## At2g30710 Expressed protein in Arabidopsis thaliana

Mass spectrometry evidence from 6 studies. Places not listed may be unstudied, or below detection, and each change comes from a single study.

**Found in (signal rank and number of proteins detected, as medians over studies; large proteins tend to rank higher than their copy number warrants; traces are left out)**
root; no. 2700 of 7300 (2 studies, 1700 to 3700)
seedling; no. 2800 of 5700 (2 studies, 2000 to 3600)
seed; no. 3600 of 7800 (1 study)
whole plant; no. 4300 of 8500 (2 studies, 4100 to 4400)
shoot; no. 3700 of 6100 (2 studies, 3700 to 3800)

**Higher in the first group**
nitrogen starvation vs control with nitrogen, in atg5 knockout [Arabidopsis thaliana plants]: 1.6× (n=4)
nitrogen starvation vs control with nitrogen, in atg8 nine-gene mutant [Arabidopsis thaliana plants]: quantified only in atg8 N starvation (n=4)